# Membrane protein (BP3521), Bordetella pertussis [Q7VTL0]

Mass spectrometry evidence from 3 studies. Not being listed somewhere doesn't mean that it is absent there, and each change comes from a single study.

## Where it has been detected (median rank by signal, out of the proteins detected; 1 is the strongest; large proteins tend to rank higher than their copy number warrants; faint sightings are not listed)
* cultured cells — #1100 of 1900 (2 studies, 870 to 1300)

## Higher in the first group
* Bordetella pertussis Tohama I cultured in Steiner-Scholte medium | hfq deletion vs wild type, both in iron-replete medium | 9.5x (n=4)
* Bordetella pertussis Tohama I cultured in Steiner-Scholte medium | hfq deletion vs wild type, both in iron-depleted medium | 3.7x (n=4)

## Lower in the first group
* Bordetella pertussis Tohama I cultured in Steiner-Scholte medium | iron-depleted vs iron-replete medium, hfq mutant | 2.7x (n=4)